Zymomonas mobilis ZMO0125 – Cys-tRNA(Pro)/Cys-tRNA(Cys) deacylase

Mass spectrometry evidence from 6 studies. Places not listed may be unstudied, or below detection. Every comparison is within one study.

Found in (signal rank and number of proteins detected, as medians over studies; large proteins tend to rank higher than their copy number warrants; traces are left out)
* cultured cells; rank 590 of 1500 (6 studies, 420 to 840)

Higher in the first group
* 50% hydrolysate vs minimal medium, in Zymomonas mobilis ZM4 cultures grown anaerobically: 1.5x (n=3)
* 100% hydrolysate vs minimal medium, in Zymomonas mobilis ZM4 cultures grown anaerobically: 2.1x (n=3)

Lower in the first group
* cellobiose-adapted growth vs glucose growth, in extracellular fraction (culture supernatant) of Zymomonas mobilis ZM4 expressing Caulobacter crescentus glycosyl hydrolase GH3: 2.1x (n=3)
* minimal vs rich medium, anaerobic, growth phase, in Zymomonas mobilis ZM4 cells grown in minimal medium with glucose vs Zymomonas mobilis ZM4 cells grown in rich medium with glucose: 1.6x (n=3)
* minimal vs rich medium, anaerobic, stationary phase, in Zymomonas mobilis ZM4 cells grown in minimal medium with glucose vs Zymomonas mobilis ZM4 cells grown in rich medium with glucose: 2.2x (n=3)